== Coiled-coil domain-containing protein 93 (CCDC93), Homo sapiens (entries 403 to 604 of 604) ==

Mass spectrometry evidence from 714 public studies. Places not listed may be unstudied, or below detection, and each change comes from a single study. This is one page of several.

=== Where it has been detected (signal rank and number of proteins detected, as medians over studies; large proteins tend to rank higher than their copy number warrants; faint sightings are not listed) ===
liver metastasis	#3600 of 7000 (1 study)
colon organoids	#3100 of 5400 (2 studies, 2200 to 4000)
A549-ACE2 cells (Homo sapiens with Severe acute respiratory syndrome-related coronavirus)	#3200 of 5700 (1 study)
occipital artery	#2800 of 4200 (1 study)
A549 cells (Homo sapiens with Human adenovirus C serotype 5)	#3200 of 5600 (1 study)
K562 cells	#3600 of 6900 (16 studies, middle half 3100 to 4200)
H441 cells	#3800 of 7700 (2 studies, 3300 to 4400)
HUVEC-CS cells	#3400 of 5900 (1 study)
astrocytes (Homo sapiens with Human immunodeficiency virus 1 with Severe acute respiratory syndrome coronavirus 2)	#3300 of 5600 (1 study)
transplanted colon organoids	#3600 of 6700 (1 study)
ovarian clear cell carcinoma cells	#3400 of 6100 (1 study)
HK-2 cells (Homo sapiens with Severe acute respiratory syndrome coronavirus 2)	#2900 of 4300 (1 study)
lung adenocarcinoma cells	#3700 of 7100 (2 studies, 3400 to 4000)
GP2d cells	#3500 of 6200 (1 study)
SW1463 cells	#4100 of 8600 (1 study)
bladder cancer cell lines	#3100 of 4900 (1 study)
HEK293A cells	#2900 of 4400 (1 study)
KYSE-270 cells	#4000 of 8300 (1 study)
neural stem cells	#4100 of 8400 (2 studies, 3200 to 5000)
SNU-423 cells	#3600 of 6600 (1 study)
testis	#3400 of 5700 (1 study)
liver sinusoidal endothelial cells	#3700 of 6800 (1 study)
A375 cells	#3500 of 6200 (10 studies, middle half 2900 to 3700)
nasal epithelium ALI culture	#2900 of 4300 (1 study)
NCI-H660 cells	#4400 of 9500 (1 study)
nasal epithelium ALI culture (Homo sapiens with Severe acute respiratory syndrome coronavirus 2)	#2900 of 4300 (1 study)
HEL92.1.7 cells	#3400 of 5800 (1 study)
iPSC-derived cortical neurons	#3100 of 4600 (1 study)
left ventricle	#3500 of 6200 (3 studies, 2300 to 3800)
ES-2 cells	#3100 of 4800 (1 study)
craniopharyngioma	#3300 of 5300 (1 study)
HMy2.C1R cells	#4000 of 7700 (1 study)
trophectoderm-like cells	#4200 of 8600 (1 study)
AC16 cells	#3600 of 6500 (2 studies, 3600 to 3700)
HCT116 cells	#3800 of 7000 (14 studies, middle half 3200 to 4600)
lung tumor	#3800 of 6800 (2 studies, 2700 to 4800)
stem cell-derived islets	#3100 of 4700 (1 study)
KM12SM cells	#3700 of 6700 (1 study)
CaOV3 cells	#3300 of 5000 (1 study)
A1847 cells	#3000 of 4400 (1 study)
SU.86.86 cells	#4100 of 7900 (1 study)
myocardium	#3600 of 6000 (1 study)
HPAC cells	#3700 of 6100 (1 study)
JeKo-1 cells	#3500 of 5500 (1 study)
SW620 cells	#4000 of 7300 (2 studies, 3800 to 4200)
T-ALL cells	#4100 of 7500 (1 study)
KG-1a cells	#3700 of 6000 (1 study)
trophoblast stem cells	#3400 of 5200 (2 studies, 3000 to 3900)
LNCaP cells	#3800 of 6400 (4 studies, 3100 to 4300)
medulloblastoma tumor	#4300 of 8300 (1 study)
organotypic epidermis	#3900 of 6700 (1 study)
colon cancer cells	#3800 of 6100 (1 study)
LPS141 cells	#3900 of 6600 (1 study)
substantia nigra	#3500 of 5200 (1 study)
OECM-1 cells	#4000 of 6700 (1 study)
HAP1 cells	#4200 of 7400 (6 studies, 1800 to 5700)
HEK293T cells (Homo sapiens with Severe acute respiratory syndrome coronavirus 2)	#3600 of 5200 (1 study)
CD4+ T cells	#4300 of 7700 (2 studies, 3800 to 4900)
medulloblastoma	#4300 of 7700 (2 studies, 4300 to 4400)
LP-1 cells	#4500 of 8100 (1 study)
H4 cells	#3500 of 5100 (1 study)
HFFF-TERT fibroblasts (Homo sapiens with human cytomegalovirus)	#3800 of 5800 (1 study)
COR-L24 cells	#4600 of 8500 (1 study)
HCT-15 cells	#3600 of 5400 (1 study)
hippocampal graft (Homo sapiens with Mus musculus)	#4400 of 7600 (1 study)
cultured cancer cells	#4600 of 8300 (1 study)
Ewing sarcoma xenograft tumors (Homo sapiens with Mus musculus)	#3700 of 5600 (1 study)
NCI-H2030 cells	#3900 of 6200 (1 study)
QBI-293 cells	#4200 of 7000 (1 study)
DU145 cells	#3900 of 6000 (1 study)
OV231 cells	#4300 of 7200 (1 study)
Hep3B2.1-7 cells	#4100 of 6600 (1 study)
cardiac organoids	#4100 of 6600 (1 study)
induced hepatocytes	#3900 of 5900 (1 study)
iPSC-derived cardiomyocytes	#4200 of 6500 (3 studies, 3900 to 5200)
prostate cancer cells	#5000 of 9600 (1 study)
A2780 cells	#4500 of 7600 (2 studies, 4000 to 4900)
PEO1 cells	#4100 of 6300 (1 study)
intestinal organoid monolayers (Homo sapiens with microbial community)	#4200 of 6300 (1 study)
RS4;11 cells	#4000 of 5800 (1 study)
HMC3 cells	#4900 of 8100 (2 studies, 4600 to 5300)
22Rv1 cells	#4500 of 6700 (3 studies, 2900 to 4900)
KCNR cells	#5300 of 8700 (1 study)
mammary xenograft tumor (Homo sapiens with Mus musculus)	#5300 of 8300 (1 study)
induced pluripotent stem cells	#5200 of 8000 (4 studies, 3400 to 5500)
T-REx-293 cells	#5500 of 8900 (1 study)
MAST109 cells	#5600 of 8700 (1 study)
Mast97 cells	#5600 of 8700 (1 study)

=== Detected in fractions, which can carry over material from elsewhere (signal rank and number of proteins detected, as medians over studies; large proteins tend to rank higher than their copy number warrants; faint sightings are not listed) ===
fibroblasts, organelles (Homo sapiens with Murine respirovirus)	#770 of 6700 (1 study)
fibroblasts, organelles	#820 of 6700 (1 study)
ARPE-19 cells, extracellular vesicles	#490 of 1700 (1 study)
frontal cortex, sarkosyl-insoluble fraction	#580 of 2100 (1 study)
ARPE-19 cells, late endosomes	#640 of 2400 (1 study)
Huh7 cells, cytoplasm	#1000 of 5700 (1 study)
A549 cells, early endosomes (Homo sapiens with Influenza A virus)	#1200 of 7400 (1 study)
A549 cells, late endosomes (Homo sapiens with Influenza A virus)	#1200 of 7200 (1 study)
engineered vascular tissue, ECM-enriched extract (guanidine)	#2000 of 7800 (1 study)
engineered vascular tissue, soluble extract	#2200 of 8100 (1 study)
IMR-90 cells, insoluble fraction	#2200 of 7300 (1 study)

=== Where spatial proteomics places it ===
cytosol, including cytoskeleton (UniProt gives early endosome)	HCC827 cells
cytosol (UniProt gives early endosome)	NCI-H2009 cells
endoplasmic reticulum/sarcoplasmic reticulum (UniProt gives early endosome)	iPSC-CMs

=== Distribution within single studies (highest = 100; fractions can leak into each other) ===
thyroid cancer cells 100, pleura cancer cell lines 66, kidney cancer cell lines 61, central nervous system cancer cell lines 57, down to esophagus cancer cell lines 30
foreskin fibroblasts 100, embryoid bodies 34, induced pluripotent stem cells 21
RKO cells 100, HT-29 cells 96, induced pluripotent stem cells 39
foreskin fibroblasts 100, embryoid bodies 59, embryonic stem cells 37
foreskin fibroblasts 100, embryoid bodies 70, embryonic stem cells 37
OCI-AML3 cells 100, MM1 cells 89, MOLM-13 cells 87, ML-2 cells 85, down to RS4;11 cells 29
U2OS cells 100, RPE1 cells 93, HEK293T cells 73, HCT116 cells 55
SNU-387 cells 100, PH5CH hepatocytes 64, HuH-6 cells 57, SNU-182 cells 52, down to Hep3B cells 37
SW1990 cells 100, PANC-1 cells 90, MIA PaCa-2 cells 81, AsPC-1 cells 51, down to HPAC cells 38
SNU-387 cells 100, PH5CM-LTb1 cells 86, PH5CH-LTm cells 82, PH5CH cells 64, down to Hep3B cells 37
SK-OV-3 cells 100, JHOC-5 cells 88, IGROV1 cells 64, NIH:OVCAR-3 cells 63, down to A2780 cells 33
fractions of neural stem cells: cytosol 100, whole 96, nucleus 35
fractions of HEK293T cells: whole 100, microsomes 90, REEP5-positive ER membrane vesicles 40
fractions of MDA-MB-231 cells: small extracellular vesicles 100, motile vesicles 42, blebbisomes 41, large extracellular vesicles 28

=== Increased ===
primary human brain microvascular endothelial cells expanded in culture; 100 µM paraquat (24 h) vs untreated: 1.9x (n=3)
engineered cardiac microtissues from human embryonic stem cell-derived cardiomyocytes and fibroblasts; hESC-macrophage engraftment vs no macrophages, day 3: 1.9x (n=7)
engineered cardiac microtissues from human embryonic stem cell-derived cardiomyocytes and fibroblasts; hESC-macrophage engraftment vs no macrophages, day 14: 1.5x (n=9)
human cerebral organoids derived from stem cells; day 25 vs day 0 of differentiation: 1.4x (n=4)
human cerebral organoids derived from stem cells; day 70 vs day 0 of differentiation: 1.4x (n=4)
human cerebral organoids derived from stem cells; day 120 vs day 0 of differentiation: 1.4x (n=4)
10-week cortical organoids differentiated from human induced pluripotent stem cells vs human induced pluripotent stem cells (UCLiOO017-A-1 line); cortical organoids (IDMA medium) vs undifferentiated iPSCs: 2.6x (n=3)
human neocortex-derived neuroepithelial stem cell cultures; 90 days of differentiation vs undifferentiated stem cells: 2.3x (n=3)
embryoid bodies differentiated from human hi12 iPSCs vs human hi12 induced pluripotent stem cells; embryoid bodies vs iPSCs: 1.6x (n=3)
embryoid bodies differentiated from human H9 embryonic stem cells vs human H9 embryonic stem cells; embryoid body differentiation vs undifferentiated stem cells: 1.6x (n=3)
embryoid bodies differentiated from human HS980 embryonic stem cells vs human HS980 embryonic stem cells; embryoid body differentiation vs undifferentiated stem cells: 1.9x (n=3)
AIFM1 complex size-exclusion fractions (100-200 kDa) of lysates from human HEK293T cells; AIFM1 knockout vs wild type: quantified only in AIFM1 KO (n=4)
induced hepatocytes differentiated from human iPSCs in culture vs human induced pluripotent stem cells; induced hepatocytes vs iPSCs, both control: quantified only in iHep control (n=5)
human hiPSC-derived Ngn2-induced neurons vs human hiPSCs; Ngn2-induced neurons (18 days) vs hiPSCs: 7.3x (n=2)
H9 human embryonic stem cells differentiating into induced neurons by NGN2 induction; day 2 vs day 0 of neuronal differentiation: 1.8x (n=2)
H9 human embryonic stem cells differentiating into induced neurons by NGN2 induction; day 4 vs day 0 of neuronal differentiation: 2.7x (n=2)
H9 human embryonic stem cells differentiating into induced neurons by NGN2 induction; day 6 vs day 0 of neuronal differentiation: 3.2x (n=2)
H9 human embryonic stem cells differentiating into induced neurons by NGN2 induction; day 8 vs day 0 of neuronal differentiation: 3.1x (n=2); this study has 2 more such comparisons
human iPSC-derived cells carrying doxycycline-inducible NGN2, cultured feeder-free; day 7 of neuronal induction vs undifferentiated iPSCs: 3.9x (n=3)
human iPSC-derived cells carrying doxycycline-inducible NGN2, cultured feeder-free; day 14 of neuronal induction vs undifferentiated iPSCs: 4.4x (n=3)
human iPSC-derived endothelial cells vs human induced pluripotent stem cells; iPSC-derived endothelial cells (day 21) vs undifferentiated iPSCs: 6x (n=3)
human induced pluripotent stem cells differentiated into keratinocytes in culture; day 17 of differentiation vs day 0: 2.9x (n=5)
human KOLF2.1J iPSCs differentiated into neurons in culture; day 3 of neuronal differentiation vs undifferentiated iPSCs: 1.6x (n=5)
human KOLF2.1J iPSCs differentiated into neurons in culture; day 7 of neuronal differentiation vs undifferentiated iPSCs: 2.5x (n=5)
human KOLF2.1J iPSCs differentiated into neurons in culture; day 10 of neuronal differentiation vs undifferentiated iPSCs: 2.8x (n=5)
human KOLF2.1J iPSCs differentiated into neurons in culture; day 14 of neuronal differentiation vs undifferentiated iPSCs: 3.4x (n=5); this study has 2 more such comparisons
human Ff-I01 iPSCs differentiated into hepatocyte-like cells in 2D culture; day 4 of differentiation vs day 0 iPSCs: 2x (n=2)
human Ff-I01 iPSCs differentiated into hepatocyte-like cells in 2D culture; day 7 of differentiation vs day 0 iPSCs: 1.5x (n=3)
human Ff-I01 iPSCs differentiated into hepatocyte-like cells in 2D culture; day 9 of differentiation vs day 0 iPSCs: 2.1x (n=3)
human Ff-I01 iPSCs differentiated into hepatocyte-like cells in 2D culture; day 11 of differentiation vs day 0 iPSCs: 2.2x (n=3); this study has 3 more such comparisons
iPSC-derived kidney organoids at day 20 of differentiation; hypoxia (1% O2, 48 h) vs normoxia at day 20: 1.6x (n=4)
human MCF10A cells; TGF-β1 (10 days) vs untreated: 1.3x (n=2)
human MCF7 breast cancer cells; long-term estrogen-deprived (LTED) cells in their own estrogen-free medium vs parental cells in normal medium: 1.5x (n=3)
human MCF7 breast cancer cells; long-term estrogen deprivation vs parental regular medium: 1.5x (n=3)
human MDA-MB-231 breast cancer cells; palbociclib (7 days) vs DMSO, in serum-containing medium: 1.4x (n=2)
human MDA-MB-231 breast cancer cells; palbociclib (7 days) vs DMSO, serum-free medium for the last 24 h: 1.3x (n=3)
human ReNcell neural stem cells differentiated into neurons; day 8 vs day 0 of neuronal induction, 2D culture: 1.5x (n=2)
human ReNcell neural stem cells differentiated into neurons; day 18 vs day 0 of neuronal induction, 2D culture: 1.7x (n=2)
human ReNcell neural stem cells differentiated into neurons; day 3 vs day 0 of neuronal induction, 3D culture: 1.3x (n=2)
human ReNcell neural stem cells differentiated into neurons; day 8 vs day 0 of neuronal induction, 3D culture: 1.5x (n=2)
human ReNcell neural stem cells differentiated into neurons; day 18 vs day 0 of neuronal induction, 3D culture: 1.6x (n=2)

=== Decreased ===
human 22Rv1 prostate cancer cells vs human RWPE-1 benign prostate epithelial cells; 22Rv1 prostate cancer cells vs benign RWPE-1 cells, both in MEM: 2x (n=3)
primary B cells isolated from human peripheral blood and cultured; EBV infection (2 days) vs uninfected: 1.6x (n=3)
primary B cells isolated from human peripheral blood and cultured; EBV infection (4 days) vs uninfected: 2x (n=3)
primary B cells isolated from human peripheral blood and cultured; EBV infection (7 days) vs uninfected: 2x (n=3)
primary B cells isolated from human peripheral blood and cultured; EBV infection (14 days) vs uninfected: 1.9x (n=3)
primary B cells isolated from human peripheral blood and cultured; EBV infection (28 days) vs uninfected: 1.8x (n=3)
microdissected parenchymal regions of pancreas from pancreatic ductal adenocarcinoma patients; neoplastic parenchyma vs histologically healthy acinar parenchyma: 1.8x (n=9)
human HEK293 cells; FLAG-UPF3A overexpression vs wild type: quantified only in wild type (n=4)
human induced pluripotent stem cells 201B7 vs human dermal fibroblasts HDF1388 in culture; iPSC 201B7 vs parental dermal fibroblasts: 3.7x (n=3)
WHO grade I meningioma tumour tissue from patients; formalin-fixed paraffin-embedded vs fresh frozen preservation: 1.7x (n=8)
human MHH-ES-1 Ewing sarcoma cells with doxycycline-inducible EWSR1-FLI1 shRNA; doxycycline-induced EWSR1-FLI1 knockdown vs untreated: 1.7x (n=3)
human PaTu-8902 pancreatic cancer cells; 500 nM brequinar (7 days) vs DMSO: 1.4x (n=3)
human PaTu-8902 pancreatic cancer cells; 5 uM brequinar (7 days) vs DMSO: 1.4x (n=3)
human induced pluripotent stem cell-derived retinal pigment epithelium monolayers; 48 h after enzymatic dissociation vs undissociated monolayer: 1.3x (n=3)
full-thickness skin biopsies from leg wounds of healthy older adults; 7 days after wounding vs 1 day after wounding: 1.4x (n=14)

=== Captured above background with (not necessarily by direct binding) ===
streptavidin pull-downs of APEX2-biotinylated proteins from human HEK293 Flp-In cells; DOR-APEX2 pull-down vs cytoplasmic GFP-APEX2 pull-down, both with non-targeting siRNA: 2.1x (n=3)
pull-downs from the nuclear fraction of DSP-crosslinked human HEK293-F cells; anti-CCT3 IP vs mock IgG IP, nuclear fraction: quantified only in nucleus CCT3 (n=4)
anti-streptavidin peptide pull-downs from human HEK293T cell lysate; wild-type SNX17 C-terminal peptide pull-down vs L470G mutant peptide pull-down: quantified only in SNX17 wild-type (n=3)
streptavidin pull-downs of APEX2-biotinylated proteins from human HEK293T cells; lysosomal APEX2 (LAMP1) vs cytosolic APEX2 (NES): 3.6x (n=3)
streptavidin pull-downs of APEX2-biotinylated proteins from human HEK293T cells; late endosome/lysosome APEX2 (LAMTOR1) vs cytosolic APEX2 (NES): 2.1x (n=3)
streptavidin pull-downs of APEX2-labelled proteins from human HEK293T cells expressing APEX2 fusion constructs; wild-type ZFP36L1-APEX2 pull-down vs GFP-APEX2 control: 2.2x (n=3)

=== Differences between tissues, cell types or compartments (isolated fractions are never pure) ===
Homo sapiens; cancer-associated fibroblasts vs cancer cell lines: 1.8x higher (n=3)
Homo sapiens CD4+ T cells; nucleus vs cytosol, resting cells: 4x lower (n=3)
Homo sapiens CD4+ T cells; membrane/organelle fraction vs cytosol, resting cells: 2.5x lower (n=3)
Homo sapiens; fibroblasts vs iPSCs: 4.7x higher (n=3)
Homo sapiens; foreskin fibroblasts vs H9 embryonic stem cells: 2.7x higher (n=3)
Homo sapiens; foreskin fibroblasts vs HS980 embryonic stem cells: 2.7x higher (n=3)
Homo sapiens; HT-29 cells vs iPSCs: 2.5x higher (n=3)
extracellular vesicles from human MDA-MB-231 breast cancer cells; MoVes vs small EVs: 2.3x lower (n=3)
human neural stem cells; nucleus vs whole cell input: 2.5x lower (n=4)
human neural stem cells; nucleus vs cytosol: 2.8x lower (n=4)
Homo sapiens; stroma vs tumor epithelium: 1.6x higher (n=15)
Homo sapiens; RKO cells vs iPSCs: 2.6x higher (n=3)
Homo sapiens; subacromial bursa vs supraspinatus tendon: 1.5x higher (n=7)

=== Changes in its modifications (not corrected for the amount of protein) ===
S232 phosphorylation (Q567U6): human PANC-1 pancreatic carcinoma cells; vvDD-IL2 vaccinia virus infection vs mock: 1.9x higher (n=4)
S305 phosphorylation (Q567U6): human HMEC-1 microvascular endothelial cells; calcium ionophore-derived EVs (30 min) vs PBS: 2x lower (n=3)
S305 phosphorylation (Q567U6): human MIA PaCa-2 pancreatic cancer cells; MRTX1257 (24 h) vs DMSO: 1.4x lower (n=4)
S305 phosphorylation (Q567U6): human OVCAR5 ovarian cancer cells; cisplatin for 24 h vs untreated, V5 control cells: 1.5x lower (n=4)
S305 phosphorylation (Q567U6): human PANC-1 pancreatic carcinoma cells; vvDD-IL2 vaccinia virus infection vs mock: 1.9x lower (n=4)
S305 phosphorylation (Q567U6): human retinal pigment epithelial cells; okadaic acid vs untreated: 1.4x lower (n=3)
S305 phosphorylation (Q567U6): human RPE1 epithelial cells; DYRK1B-SFB overexpression (doxycycline, 36 h) vs DYRK1B control line: 1.4x higher (n=2)
S305 phosphorylation (Q567U6): human RPE-1 retinal pigment epithelial cells; DYRK1A(WT)-SFB overexpression vs parental: 2.6x lower (n=4)
S305 phosphorylation (Q567U6): human RPE-1 retinal pigment epithelial cells; kinase-dead DYRK1A(K188R)-SFB vs wild-type DYRK1A-SFB overexpression: 4.2x higher (n=4)
S305 phosphorylation (Q567U6): human SW837 colorectal cancer cells; MRTX1257 (24 h) vs DMSO: 1.5x lower (n=4)
S305 phosphorylation (Q567U6): human SW837 colorectal cancer cells; MRTX1257 (72 h) vs DMSO: 1.7x lower (n=4)